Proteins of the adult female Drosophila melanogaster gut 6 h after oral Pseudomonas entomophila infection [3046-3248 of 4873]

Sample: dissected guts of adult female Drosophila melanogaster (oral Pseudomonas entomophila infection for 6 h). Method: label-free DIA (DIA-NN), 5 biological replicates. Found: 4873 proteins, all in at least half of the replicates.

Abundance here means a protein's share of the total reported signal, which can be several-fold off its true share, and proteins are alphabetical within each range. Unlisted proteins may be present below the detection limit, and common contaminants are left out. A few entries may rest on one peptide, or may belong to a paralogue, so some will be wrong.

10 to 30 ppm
38B.13 (FI02810p) [Q9VIP3]; AAF57948 (Uncharacterized protein, isoform B) [A0A0B4K7T3]; Actbeta (Inhibin beta chain) [O61643]; Ag5r (Antigen 5-related, isoform A) [Q9VY18]; Alp12 (Alkaline phosphatase) [Q9VIW9]; anon-WO0140519.201 (LD40944p) [Q7K4G8]; anon-WO0140519.48 (10 kDa heat shock protein, mitochondrial) [Q9VFN5]; anon-WO0172774.58 (LD47970p) [Q9VTZ7]; aPKC (Atypical protein kinase C) [A1Z9X0]; APP-BP1 (Nedd8-activating enzyme E1 regulatory subunit) [Q9VTE9]; Archease (Protein archease-like) [Q9VD92]; BcDNA:GH07466 (Uncharacterized protein, isoform D) [A0A0B4KH77]; betaG (IP10750p) [Q1WWB7]; betaGlu (Beta-glucuronidase) [Q9V9T9]; Bin1 (Histone deacetylase complex subunit SAP18) [Q9VEX9]; brm (ATP-dependent helicase brm) [P25439]; Bruce (BIR repeat containing ubiquitin-conjugating enzyme, isoform B) [A0A0B4KG50]; CanA-14F (Serine/threonine-protein phosphatase 2B catalytic subunit 3) [Q9VXF1]; casp (Caspar, isoform A) [Q7JUP3]; cbpA (Curved DNA-binding protein) [Q1I490] from Pseudomonas entomophila.
Ccdc58 (Protein MIX23) [Q9VW41]; cdi (Center divider, isoform A) [Q9VE06]; CG11837 (Probable dimethyladenosine transferase) [Q9VAQ5]; CG14261 (Uncharacterized protein, isoform G) [A0A0B4LHR8]; cg15011 (LD05244p) [Q9VZF2]; CG1542 (Probable rRNA-processing protein EBP2 homolog) [Q9V9Z9]; CG30279 (GH11358p) [Q9W280]; CG32919 (Fatty acyl-CoA reductase) [Q9VG87]; CG5181 (SOSS complex subunit B homolog) [Q9VM17]; CG6153 (PITH domain-containing protein CG6153) [Q9VK68]; CG7083 (PHAF1 protein CG7083) [Q9VSH9]; CG7137 (Ribosomal RNA-processing protein 8) [Q7K2B0]; CG7218 (Protein TAPT1 homolog) [Q9VED0]; CG9338 (UPAR/Ly6 domain-containing protein CG9338) [Q9VIH9]; CG9776 (Zinc finger matrin-type protein CG9776) [Q9V468]; Cka (Connector of kinase to AP-1, isoform E) [D3DML3]; Coq6 (Ubiquinone biosynthesis monooxygenase COQ6, mitochondrial) [Q9VMQ5]; Cox11 (Cytochrome c oxidase assembly protein COX11, mitochondrial) [Q9VMQ6]; CrebB (Cyclic AMP response element-binding protein B) [Q9VWW0]; Csl4 (Csl4) [Q9VKJ4].
CT34370 (LD29159p) [Q9VR55]; Ctl2 (Choline transporter-like 2) [Q9VAP3]; cup (Protein cup) [Q9VMA3]; Cyp318a1 (Probable cytochrome P450 318a1) [Q9VYQ5]; Cyp9h1 (Probable cytochrome P450 9h1) [Q9V6H1]; Dcp-1 (Caspase-1) [O02002]; Ddx1 (ATP-dependent RNA helicase Ddx1) [Q9VNV3]; dj-1beta (Protein dj-1beta) [Q9VA37]; DmCG9981 (Phospholipid-transporting ATPase) [Q9VXG6]; Dmel\CG11162 (Fatty acid hydroxylase domain-containing protein) [Q9VYA2]; Dmel\CG12325 (LD10780p) [Q5U0X8]; Dmel\CG12945 (FI11941p) [Q9VH65]; Dmel\CG12963 (Uncharacterized protein, isoform G) [A0A0B4K878]; Dmel\CG13309 (Chitin-binding type-2 domain-containing protein) [Q9VSQ7]; Dmel\CG15170 (Uncharacterized protein, isoform A) [Q9VJ24]; Dmel\CG1578 (Diphthine--ammonia ligase) [Q8MRI4]; Dmel\CG1622 (Pre-mRNA-splicing factor 38) [Q9VYE9]; Dmel\CG1674 (Uncharacterized protein, isoform L) [H9XVM9]; Dmel\CG1677 (FI03239p) [Q9W3R9]; Dmel\CG18324 (Uncharacterized protein, isoform B) [A1Z9M0].
Dmel\CG2100 (GM13341p) [Q9VNH2]; Dmel\CG31717 (AT30094p) [Q8T8T9]; Dmel\CG32536 (LD05272p) [Q9VWJ3]; Dmel\CG34150 (Complex III assembly factor LYRM7) [Q0KI15]; Dmel\CG3847 (LD24968p) [Q9W403]; Dmel\CG43064 (Uncharacterized protein, isoform A) [M9ND79]; Dmel\CG43346 (LD39232p2) [M9NEW0]; Dmel\CG5107 (GH01257p) [Q9VBQ4]; Dmel\CG5131 (Mitochondrial inner membrane protease ATP23) [Q9VJD0]; Dmel\CG5149 (MTOR-associated protein MEAK7) [Q9VM22]; Dmel\CG5608 (Protein VAC14 homolog) [Q9VG59]; Dmel\CG5805 (GH22160p) [Q9VC40]; Dmel\CG5828 (4'-phosphopantetheine phosphatase) [Q9VMU2]; Dmel\CG6225 (RE14195p) [Q9VG44]; Dmel\CG6321 (LD15494p) [Q9VTD9]; Dmel\CG6454 (Uncharacterized protein, isoform C) [Q8IMW9]; Dmel\CG6962 (LD28817p) [Q9VGH0]; Dmel\CG7084 (RH23644p) [Q9VD40]; Dmel\CG7133 (DnaJ homolog subfamily B member 9) [Q9VNW1]; Dmel\CG7408 (Uncharacterized protein, isoform B) [Q9VVM1].
Dmel\CG7458 (FI24011p1) [Q9VNW8]; Dmel\CG7519 (RE39629p) [Q9VP29]; Dmel\CG7536 (LD30826p) [Q9VWZ2]; Dmel\CG7728 (LD38375p) [Q9VVC9]; Dmel\CG8460 (Chitinase domain-containing protein 1) [Q9VLS0]; Dmel\CG8578 (LD07988p) [Q9VXN3]; Dmel\CG9799 (WD repeat-containing protein 55 homolog) [Q9VFV8]; dMPC2 (Mitochondrial pyruvate carrier) [Q9VHB2]; dor (Vacuolar protein sorting-associated protein 18 homolog) [Q24314]; Dsor1 (Dual specificity mitogen-activated protein kinase kinase dSOR1) [Q24324]; Eaat1 (Amino acid transporter) [A0A6H2EJK0]; emp (Epithelial membrane protein, isoform B) [Q9W0X0]; endos (Endosulfine, isoform A) [Q9VUB8]; Enoph (Enolase-phosphatase E1) [Q9VN95]; Eps-15 (Epidermal growth factor receptor pathway substrate clone 15, isoform A) [Q9W111]; fa2h (Fatty acid 2-hydroxylase) [Q8SXY2]; Fdx2 (Adrenodoxin-like protein 2, mitochondrial) [Q8SZA8]; flfl (Serine/threonine-protein phosphatase 4 regulatory subunit 3) [Q9VFS5]; fliI (Protein flightless-1) [Q24020]; frc (UDP-sugar transporter UST74c) [Q95YI5].
fws (Conserved oligomeric Golgi complex subunit 5) [Q9VJD3]; galla-1 (MIP18 family protein galla-1) [Q9V968]; garz (Gartenzwerg, isoform B) [A1Z8W8]; Ggt-1 (Gamma-glutamyl transpeptidase, isoform A) [Q9VWT3]; Gli (FI18641p1) [Q7KT70]; glyQ (Glycine--tRNA ligase alpha subunit) [Q1IH41] from Pseudomonas entomophila; glyS (Glycine--tRNA ligase beta subunit) [Q1IH28] from Pseudomonas entomophila; Gnpnat (Probable glucosamine 6-phosphate N-acetyltransferase) [Q9VAI0]; goe (Protein gone early) [Q9XZ14]; Gs1l (Probable pseudouridine-5'-phosphatase) [Q94529]; GstZ1 (Probable maleylacetoacetate isomerase 1) [Q9VHD3]; Hcf (Host cell factor) [Q9V4C8]; Heatr1 (HEAT repeat-containing protein 1 homolog) [Q9VM75]; Hexo1 (Beta-N-acetylhexosaminidase) [Q0E8H9]; Hlc (RNA helicase) [Q9VRI0]; HSP20 (NudC domain-containing protein 1) [Q9VYT5]; Hyccin (GH21176p) [Q7K1C5]; hyx (Hyrax) [Q9VHI1]; Irk3 (Inwardly rectifying potassium channel 3, isoform D) [B7YZX2]; Itpr (Inositol 1,4,5-trisphosphate receptor) [P29993].
jbug (Jitterbug, isoform N) [A0A0B4KFF9]; Klp31E (Kinesin-like protein at 31E, isoform A) [Q9VKW4]; koi (Klaroid protein) [A0A0B4KEE4]; kumpel (Kin of rumpel, isoform D) [Q9VBK1]; l(2)05287 (FI12406p) [Q9VIG1]; l(2)34Fd (Nucleolar protein 10) [Q9V3P2]; l(3)07882 (Nucleolar protein 14 homolog) [Q9VEJ2]; LD30049 (LD30049p) [Q9W047]; LKRSDH (Lysine ketoglutarate reductase/saccharopine dehydrogenase, isoform A) [Q9VLX0]; lpxC (UDP-3-O-acyl-N-acetylglucosamine deacetylase) [Q1I5C4] from Pseudomonas entomophila; mahj (Protein mahjong) [Q9W2F2]; Mal-B2 (Alpha-glucosidase) [A0A4P1SA55]; Mbs (Myosin binding subunit, isoform O) [M9NEB2]; mib2 (RING-type E3 ubiquitin transferase) [Q9VJ14]; mindy3 (Ubiquitin carboxyl-terminal hydrolase MINDY-3 homolog) [Q9VWN5]; Moca-cyp (Moca-cyp, isoform A) [Q9VAW1]; Mocs1 (Molybdenum cofactor biosynthesis protein 1) [Q8IQF1]; Mocs2B (Molybdopterin synthase catalytic subunit) [Q9VBX2]; mRpS33 (Small ribosomal subunit protein mS33) [Q9VEV5]; mRRF1 (Ribosome-recycling factor, mitochondrial) [Q9VSW4].
Mtmr6 (Phosphatidylinositol-3-phosphate phosphatase) [Q8MLR7]; NC2alpha (Negative cofactor 2alpha) [Q9W2E3]; ND-13A (NADH dehydrogenase [ubiquinone] iron-sulfur protein 6, mitochondrial) [Q9VMU0]; neat (LD38576p) [Q7K4I4]; Nep2 (Neprilysin-2) [A0A0B4K692]; Noc1 (Nucleolar complex protein 1) [Q9VTE6]; noi (Splicing factor 3A subunit 3) [O46106]; Nup153 (Nuclear pore complex protein Nup153) [Q9VXE6]; Nup54 (Probable nucleoporin Nup54) [Q9V6B9]; Nup75 (Nuclear pore complex protein Nup75) [A1YK02]; Orct (Organic cation transporter protein) [Q9VCA2]; orion (LD24308p) [Q9W3M4]; Ote (Otefin) [P20240]; Pdcd4 (Programmed cell death protein 4) [Q9VY91]; pds5 (Precocious dissociation of sisters 5, isoform A) [A1Z8S6]; PEK (Eukaryotic translation initiation factor 2-alpha kinase) [Q9NIV1]; Pex6 (Peroxin 6, isoform D) [A1Z8D1]; Pfdn2 (Probable prefoldin subunit 2) [Q9VTE5]; PGAP1 (GPI inositol-deacylase) [Q9W495]; Pgcl (FI01813p) [Q9W5G3].
PhLP2 (Phosducin-like protein 2) [Q8MR62]; PIG-K (Putative GPI-anchor transamidase) [Q8T4E1]; Pka-C2 (cAMP-dependent protein kinase catalytic subunit 2) [P16911]; Pkc98E (Protein kinase C) [P13678]; Prp5 (RNA helicase) [Q9VXW2]; Ptp52F (Protein-tyrosine-phosphatase) [A1ZAB3]; purT (Formate-dependent phosphoribosylglycinamide formyltransferase) [Q1I5Y3] from Pseudomonas entomophila; Rab9 (small monomeric GTPase) [Q9VIW6]; rb (AP-3 complex subunit beta) [Q9W4K1]; Sap-r (BcDNA.GH08312) [Q9Y125]; scramb1 (Phospholipid scramblase) [Q9VT88]; selA (L-seryl-tRNA(Sec) selenium transferase) [Q1IFP3] from Pseudomonas entomophila; Septin1 (Septin-1) [P42207]; Septin2 (Septin-2) [P54359]; Setd3 (Actin-histidine N-methyltransferase) [Q9W3U1]; Sf3a2 (Splicing factor 3A subunit 2) [Q9VU15]; sfl (Bifunctional heparan sulfate N-deacetylase/N-sulfotransferase) [Q9V3L1]; Sip1 (GH04176p) [Q7K5M6]; Slimp (Serine--tRNA synthetase-like protein Slimp) [Q95T19]; SLIRP2 (GEO11133p1) [Q9VHP3].
Socs44A (LP02169p) [Q7JVF1]; sowah (Sosondowah, isoform G) [B7Z0B0]; Sph242 (Phenoloxidase-activating factor 2) [Q95RS6]; Spn (Spinophilin, isoform J) [M9NFI9]; SPoCk (Secretory pathway calcium atpase, isoform G) [M9PG15]; Surf1 (SURF1-like protein) [Q9U4F3]; Syx4 (Syntaxin-4) [Q7KVY7]; Timmdc1 (Complex I assembly factor TIMMDC1, mitochondrial) [P81928]; TotC (Protein Turandot C) [Q8IN43]; Tpc1 (Mitochondrial thiamine pyrophosphate carrier) [Q7K0L7]; trpA (Tryptophan synthase alpha chain) [Q1IH21] from Pseudomonas entomophila; Trs33 (Trafficking protein particle complex subunit 6B) [Q9VF82]; Tsp42Ea (Tetraspanin) [Q7K1I4]; Tsp42Ec (Tetraspanin) [Q9NB13]; Ubc7 (Ubiquitin-conjugating enzyme E2 G2) [Q9VXE8]; Ube4B (Ubiquitin conjugation factor E4 B) [Q9VK44]; Ubqn (Ubiquilin-like protein) [Q9VWD9]; Ude (Uracil-DNA degrading factor, isoform B) [Q7KS11]; Ugalt (EG:100G10.5 protein) [O76865]; vari (FI17352p1) [Q7KT16].
Vps39 (Vacuolar protein sorting-associated protein 39 homolog) [Q9VEA2]; Vti1b (FI17308p1) [B7Z0M0]; ytr (U4/U6.U5 small nuclear ribonucleoprotein 27 kDa protein) [Q9W1I6].